**CRK8, Cysteine-rich receptor-like protein kinase 8 in Arabidopsis thaliana**

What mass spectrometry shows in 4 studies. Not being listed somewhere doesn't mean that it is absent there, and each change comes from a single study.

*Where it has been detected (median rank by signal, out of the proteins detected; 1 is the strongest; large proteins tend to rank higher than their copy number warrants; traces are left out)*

  leaf epidermis (Arabidopsis thaliana with Fusarium graminearum) | #1900 of 3600 (1 study)

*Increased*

  iron deficiency vs control — rosette leaves of hydroponically grown Arabidopsis thaliana Col-0 plants — 1.9× (n=4)
  simultaneous copper and iron deficiency vs control — rosette leaves of hydroponically grown Arabidopsis thaliana Col-0 plants — 2.6× (n=4)
  snap33-1 mutant vs wild type — 12-day-old Arabidopsis thaliana seedlings — 6.6× (n=3)

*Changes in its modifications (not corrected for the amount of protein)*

  S78 and/or T82 phosphorylation (Q9FX86): phosphite vs phosphate-starved — Arabidopsis thaliana suspension cell cultures — 4.3× lower (n=3)